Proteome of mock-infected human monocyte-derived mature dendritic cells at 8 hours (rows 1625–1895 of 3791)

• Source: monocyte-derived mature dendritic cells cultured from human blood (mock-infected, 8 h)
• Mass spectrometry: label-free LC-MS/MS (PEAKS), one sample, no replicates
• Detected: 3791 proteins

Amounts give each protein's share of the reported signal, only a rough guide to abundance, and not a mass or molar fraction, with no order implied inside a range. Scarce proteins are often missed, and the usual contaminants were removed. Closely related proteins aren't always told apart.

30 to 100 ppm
Gene	Protein
ABCB10	ATP-binding cassette sub-family B member 10, mitochondrial
ACACA	Acetyl-CoA carboxylase 1
ACADS	Short-chain specific acyl-CoA dehydrogenase, mitochondrial
ACAP2	Arf-GAP with coiled-coil, ANK repeat and PH domain-containing protein 2
ACO1	Cytoplasmic aconitate hydratase
ACOT2	Acyl-coenzyme A thioesterase 2 mitochondrial
ADISSP	Adipose-secreted signaling protein
ADO	2-aminoethanethiol dioxygenase
AGA	N(4)-(beta-N-acetylglucosaminyl)-L-asparaginase
AGO2	Protein argonaute-2
AK3	GTP:AMP phosphotransferase AK3, mitochondrial
AKAP12	A-kinase anchor protein 12
AKAP13	A-kinase anchor protein 13
AKT1	RAC-alpha serine/threonine-protein kinase
ALG5	Dolichyl-phosphate beta-glucosyltransferase
AP1S2	AP-1 complex subunit sigma-2
ARFGAP1	ADP-ribosylation factor GTPase-activating protein 1
ARFGEF2	Brefeldin A-inhibited guanine nucleotide-exchange protein 2
ARHGAP10	Rho GTPase-activating protein 10
ARHGEF6	Rho guanine nucleotide exchange factor 6
ARL1	ADP-ribosylation factor-like protein 1
ARPP19	cAMP-regulated phosphoprotein 19
ATP1A2	Sodium/potassium-transporting ATPase subunit alpha
ATP2B1	Plasma membrane calcium-transporting ATPase 1
ATP2B2	Plasma membrane calcium-transporting ATPase 2
BABAM2	BRISC and BRCA1-A complex member 2
BCAT2	Branched-chain-amino-acid aminotransferase
BIN2	Bridging integrator 2
BLMH	Bleomycin hydrolase
BORCS5	BLOC-1-related complex subunit 5
BORCS7-ASMT	BORCS7-ASMT readthrough (NMD candidate)
BTAF1	TATA-binding protein-associated factor 172
BTK	Tyrosine-protein kinase BTK
CAMK1D	Calcium/calmodulin-dependent protein kinase type 1D
CD180	CD180 antigen
CD84	SLAM family member 5
CDC42SE2	CDC42 small effector protein 2
CDC5L	Cell division cycle 5-like protein
CDK5RAP3	CDK5 regulatory subunit-associated protein 3
CDKN2AIP	CDKN2A-interacting protein
CHMP4A	Charged multivesicular body protein 4a
CHTOP	Chromatin target of PRMT1 protein
CISD1	CDGSH iron-sulfur domain-containing protein 1
CLIC6	Chloride intracellular channel protein 6
CLNS1A	Methylosome subunit pICln
CLPP	ATP-dependent Clp protease proteolytic subunit, mitochondrial
CMTM6	CKLF-like MARVEL transmembrane domain-containing protein 6
CNP	2',3'-cyclic-nucleotide 3'-phosphodiesterase
COMMD9	COMM domain-containing protein 9
COPS4	COP9 signalosome complex subunit 4
COPS8	COP9 signalosome complex subunit 8
CPOX	Oxygen-dependent coproporphyrinogen-III oxidase, mitochondrial
CRK	Adapter molecule crk
CRLF3	Cytokine receptor-like factor 3
CSNK2A2	Casein kinase II subunit alpha'
CUL1	Cullin-1
DBR1	Lariat debranching enzyme
DCTN3	Dynactin subunit 3
DCTN4	Dynactin subunit 4
DHX36	ATP-dependent DNA/RNA helicase DHX36
DNAJC13	DnaJ homolog subfamily C member 13
DOP1B	Protein DOP1B
DPF2	Zinc finger protein ubi-d4
DPM1	Dolichol-phosphate mannosyltransferase subunit 1
DYNLL2	Dynein light chain 2, cytoplasmic
DYSF	Dysferlin
EBI3	Interleukin-27 subunit beta
EDF1	Endothelial differentiation-related factor 1
EHBP1L1	EH domain-binding protein 1-like protein 1
EHHADH	Peroxisomal bifunctional enzyme
ENG	Endoglin
ENO3	Beta-enolase
ERLIN2	Erlin-2
F8A1	40-kDa huntingtin-associated protein
FAM136A	Protein FAM136A
FAM3C	Protein FAM3C
FARSA	Phenylalanine--tRNA ligase alpha subunit
FCGR2B	Low affinity immunoglobulin gamma Fc region receptor II-b
FKBP5	Peptidyl-prolyl cis-trans isomerase FKBP5
FTL	Ferritin light chain
GBA1	Lysosomal acid glucosylceramidase
GBE1	1 4-alpha-glucan-branching enzyme
GGA1	ADP-ribosylation factor-binding protein GGA1
GGA2	ADP-ribosylation factor-binding protein GGA2
GMFG	Glia maturation factor gamma
GNG2	Guanine nucleotide-binding protein subunit gamma
GNS	N-acetylglucosamine-6-sulfatase
GPS1	COP9 signalosome complex subunit 1
GRAMD1A	Protein Aster-A
GRPEL1	GrpE protein homolog 1, mitochondrial
GUSB	Beta-glucuronidase
HECTD3	E3 ubiquitin-protein ligase HECTD3
HKDC1	Hexokinase HKDC1
HMX3	Homeobox protein HMX3
HP1BP3	Heterochromatin protein 1-binding protein 3
HS1BP3	HCLS1-binding protein 3
HSD17B11	Estradiol 17-beta-dehydrogenase 11
IDE	Insulin-degrading enzyme
IDH3B	Isocitrate dehydrogenase [NAD] subunit beta, mitochondrial
IDI1	Isopentenyl-diphosphate Delta-isomerase 1
IFI35	Interferon-induced 35 kDa protein
IGBP1	Immunoglobulin-binding protein 1
IGF2R	Cation-independent mannose-6-phosphate receptor
IGSF8	Immunoglobulin superfamily member 8
IKZF1	DNA-binding protein Ikaros
IPO5	Importin-5
IPO9	Importin-9
KIF2A	Kinesin-like protein KIF2A
KPNA1	Importin subunit alpha-5
KRAS	GTPase KRas
LGMN	Legumain
LIPA	Lysosomal acid lipase/cholesteryl ester hydrolase
LRCH3	DISP complex protein LRCH3
LRPAP1	Alpha-2-macroglobulin receptor-associated protein
LSM6	U6 snRNA-associated Sm-like protein LSm6
MAP2K4	Dual specificity mitogen-activated protein kinase kinase 4
MAP3K20	Mitogen-activated protein kinase kinase kinase 20
MAPK13	Mitogen-activated protein kinase 13
MAPKAPK3	MAP kinase-activated protein kinase 3
MAVS	Mitochondrial antiviral-signaling protein
MCCC2	Methylcrotonoyl-CoA carboxylase beta chain, mitochondrial
MCFD2	Multiple coagulation factor deficiency protein 2
MEMO1	Protein MEMO1
METAP1	Methionine aminopeptidase 1
MMGT1	ER membrane protein complex subunit 5
MPC2	Mitochondrial pyruvate carrier
MTCH2	Mitochondrial carrier homolog 2
MYO5A	Unconventional myosin-Va
NAE1	NEDD8-activating enzyme E1 regulatory subunit
NAGA	Alpha-N-acetylgalactosaminidase
NAP1L1	Nucleosome assembly protein 1-like 1
NAXE	NAD(P)H-hydrate epimerase
NCBP1	Nuclear cap-binding protein subunit 1
NCF1	Neutrophil cytosol factor 1
NCF4	Neutrophil cytosol factor 4
NDUFA10	NADH dehydrogenase [ubiquinone] 1 alpha subcomplex subunit 10 mitochondrial
NDUFA9	NADH dehydrogenase [ubiquinone] 1 alpha subcomplex subunit 9, mitochondrial
NDUFB10	NADH dehydrogenase [ubiquinone] 1 beta subcomplex subunit 10
NDUFB8	NADH dehydrogenase [ubiquinone] 1 beta subcomplex subunit 8, mitochondrial
NDUFB9	NADH dehydrogenase [ubiquinone] 1 beta subcomplex subunit 9
NDUFS1	NADH-ubiquinone oxidoreductase 75 kDa subunit, mitochondrial
NDUFS5	NADH dehydrogenase [ubiquinone] iron-sulfur protein 5
NEK6	Serine/threonine-protein kinase Nek6
NEK7	Serine/threonine-protein kinase Nek7
NIPSNAP1	Protein NipSnap homolog 1
NIPSNAP3A	Protein NipSnap homolog 3A
NRAS	GTPase NRas
NRP2	Neuropilin-2
NUP62	Nuclear pore glycoprotein p62
OPA1	Dynamin-like GTPase OPA1, mitochondrial
OSBPL8	Oxysterol-binding protein-related protein 8
PABPC4	Polyadenylate-binding protein 4
PBDC1	Protein PBDC1
PBXIP1	Pre-B-cell leukemia transcription factor-interacting protein 1
PCNA	Proliferating cell nuclear antigen
PCYT1A	Choline-phosphate cytidylyltransferase A
PDCD4	Programmed cell death protein 4
PDE12	2',5'-phosphodiesterase 12
PDXDC1	Pyridoxal-dependent decarboxylase domain-containing protein 1
PEX14	Peroxisomal membrane protein PEX14
PEX19	Peroxisomal biogenesis factor 19
PIK3CG	Phosphatidylinositol 4,5-bisphosphate 3-kinase catalytic subunit gamma isoform
PLAA	Phospholipase A-2-activating protein
PLBD2	Putative phospholipase B-like 2
PLCB3	1-phosphatidylinositol 4,5-bisphosphate phosphodiesterase beta-3
PLSCR1	Phospholipid scramblase
PLXNA1	Plexin-A1
PMPCA	Mitochondrial-processing peptidase subunit alpha
PMPCB	Mitochondrial-processing peptidase subunit beta
POFUT1	GDP-fucose protein O-fucosyltransferase 1
PON2	Serum paraoxonase/arylesterase 2
PPFIBP2	Liprin-beta-2
PPM1B	Protein phosphatase 1B
PPP2R5C	Serine/threonine-protein phosphatase 2A 56 kDa regulatory subunit gamma isoform
PPP5C	Serine/threonine-protein phosphatase
PREX1	Phosphatidylinositol 3,4,5-trisphosphate-dependent Rac exchanger 1 protein
PRKCB	Protein kinase C beta type
PRMT5	Protein arginine N-methyltransferase 5
PRPS2	Ribose-phosphate pyrophosphokinase 2
PSMD5	26S proteasome non-ATPase regulatory subunit 5
PTPN7	Tyrosine-protein phosphatase non-receptor type 7
PURA	Transcriptional activator protein Pur-alpha
RAB12	Ras-related protein Rab-12
RAB27A	Ras-related protein Rab-27A
RAB30	Ras-related protein Rab-30
RAP1GDS1	Rap1 GTPase-GDP dissociation stimulator 1
RAP2C	Ras-related protein Rap-2c
RAPGEF1	Rap guanine nucleotide exchange factor 1
RAVER1	Ribonucleoprotein PTB-binding 1
RBM25	RNA-binding protein 25
RP1	Oxygen-regulated protein 1
RPA1	Replication protein A 70 kDa DNA-binding subunit
RRAGC	Ras-related GTP-binding protein C
RTCA	RNA 3'-terminal phosphate cyclase
RTN4	Reticulon
SAE1	SUMO-activating enzyme subunit 1
SCARB2	Lysosome membrane protein 2
SCYL1	N-terminal kinase-like protein
SDCBP	Syntenin-1
SDF2	Stromal cell-derived factor 2
SEC11A	Signal peptidase complex catalytic subunit SEC11
SEC62	Translocation protein SEC62
SEL1L	Protein sel-1 homolog 1
SELENOF	Selenoprotein F
SEMA4A	Semaphorin-4A
SETD3	Actin-histidine N-methyltransferase
SF3B6	Splicing factor 3B subunit 6
SH3GLB1	Endophilin-B1
SLC25A13	Electrogenic aspartate/glutamate antiporter SLC25A13, mitochondrial
SLC27A4	Long-chain fatty acid transport protein 4
SLC2A6	Solute carrier family 2, facilitated glucose transporter member 6
SLC66A3	Solute carrier family 66 member 3
SLIRP	SRA stem-loop-interacting RNA-binding protein mitochondrial
SMC3	Structural maintenance of chromosomes protein 3
SNAP23	Synaptosomal-associated protein 23
SNAPIN	SNARE-associated protein Snapin
SNRNP200	U5 small nuclear ribonucleoprotein 200 kDa helicase
SNX27	Sorting nexin-27
SNX8	Sorting nexin-8
SPNS1	Protein spinster homolog 1
SRC	Proto-oncogene tyrosine-protein kinase Src
SRPRB	Signal recognition particle receptor subunit beta
STIM1	Stromal interaction molecule 1
STK24	Serine/threonine-protein kinase 24
STMN1	Stathmin
STXBP3	Syntaxin-binding protein 3
SUMF2	Inactive C-alpha-formylglycine-generating enzyme 2
SUPT6H	Transcription elongation factor SPT6
SURF4	Surfeit locus protein 4
SYAP1	Synapse-associated protein 1
TACC3	Transforming acidic coiled-coil-containing protein 3
TBC1D10A	TBC1 domain family member 10A
TBC1D4	TBC1 domain family member 4
TBC1D9B	TBC1 domain family member 9B
TBRG4	FAST kinase domain-containing protein 4
TECR	Very-long-chain enoyl-CoA reductase
TIMM44	Mitochondrial import inner membrane translocase subunit TIM44
TMSB10	Thymosin beta-10
TMX3	Protein disulfide-isomerase TMX3
TMX4	Thioredoxin-related transmembrane protein 4
TNIP1	TNFAIP3-interacting protein 1
TOMM70	Mitochondrial import receptor subunit TOM70
TOR1A	Torsin-1A
TPR	Nucleoprotein TPR
TRAPPC8	Trafficking protein particle complex subunit 8
TRIM21	E3 ubiquitin-protein ligase TRIM21
TRIR	Telomerase RNA component interacting RNase
TSG101	Tumor susceptibility gene 101 protein
TXNRD2	Thioredoxin reductase 2 mitochondrial
U2SURP	U2 snRNP-associated SURP motif-containing protein
UAP1L1	UDP-N-acetylhexosamine pyrophosphorylase-like protein 1
UBE2G2	Ubiquitin-conjugating enzyme E2 G2
UBE2R2	Ubiquitin-conjugating enzyme E2 R2
UBFD1	Ubiquitin domain-containing protein UBFD1
UFC1	Ubiquitin-fold modifier-conjugating enzyme 1
UGDH	UDP-glucose 6-dehydrogenase
UQCRQ	Cytochrome b-c1 complex subunit 8
USP10	Ubiquitin carboxyl-terminal hydrolase 10
VAPB	Vesicle-associated membrane protein-associated protein B/C
VBP1	Prefoldin subunit 3
VPS13C	Intermembrane lipid transfer protein VPS13C
VPS16	Vacuolar protein sorting-associated protein 16 homolog
VPS33A	Vacuolar protein sorting-associated protein 33A
VPS35L	VPS35 endosomal protein-sorting factor-like
WASHC4	WASH complex subunit 4
WBP2	WW domain-binding protein 2
WDR44	WD repeat-containing protein 44
WDR55	WD repeat-containing protein 55
WIPI2	WD repeat domain phosphoinositide-interacting protein 2
YBX3	Y-box-binding protein 3
ZNFX1	NFX1-type zinc finger-containing protein 1